# Oxidized phospholipids in human MDA-MB-231 breast cancer cells after 4 h with 1 µM RSL3 versus DMSO

RSL3 induces ferroptosis by inactivating GPX4, which normally detoxifies phospholipid hydroperoxides in membranes. Triple-negative MDA-MB-231 breast cancer cells were exposed to 1 µM RSL3 or DMSO vehicle for 4 h. Targeted mass spectrometry then measured PC, PE and PI species whose arachidonic (20:4) or adrenic (22:4) acid chain carries one to three extra oxygens.

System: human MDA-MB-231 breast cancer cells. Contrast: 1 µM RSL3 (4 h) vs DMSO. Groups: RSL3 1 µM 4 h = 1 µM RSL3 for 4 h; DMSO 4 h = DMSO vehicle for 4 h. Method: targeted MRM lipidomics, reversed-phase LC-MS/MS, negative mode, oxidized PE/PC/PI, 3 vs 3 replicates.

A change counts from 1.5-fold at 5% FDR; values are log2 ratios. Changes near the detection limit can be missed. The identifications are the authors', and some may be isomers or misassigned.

Of 26 compounds tested, 16 were higher and none lower in “RSL3 1 µM 4 h” than in “DMSO 4 h”.

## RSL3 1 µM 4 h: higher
PE 18:0/22:4;O2 (tentative): +3.8, 3/3 agree; PE 16:0/20:4;O3: +3.3, 3/3 agree; PE 16:0/22:4;O3 (tentative): +3.1, 3/3 agree; PE 18:0/22:4;O3 (tentative): +2.9, 3/3 agree; PE 18:0/20:4;O3: +2.5, 3/3 agree; PE 18:1/20:4;O3: +1.9, 3/3 agree; PE 16:0/20:4;O: +1.7, 3/3 agree; PE 18:0/20:4;O2: +1.4, 3/3 agree; PE 16:0/22:4;O2 (tentative): +1.3, 3/3 agree; PE 18:0/20:4;O: +1.1, 3/3 agree; PC 18:0/20:4;O: +0.9, 3/3 agree; PC 18:1/20:4;O: +0.8, 3/3 agree; PC 16:0/20:4;O: +0.7, 3/3 agree; PE 18:0/22:4;O: +0.7, 3/3 agree; PE 18:1/20:4;O: +0.7, 3/3 agree; PE 16:0/20:4;O2: +0.6, 3/3 agree.

The increases are concentrated in PE, and adrenoyl- and arachidonoyl-PE species with two or three oxygens lead. This matches the known preference of ferroptotic peroxidation for PE containing arachidonic and adrenic acid. The PC species that rise are mono-oxygenated, and they rise only modestly.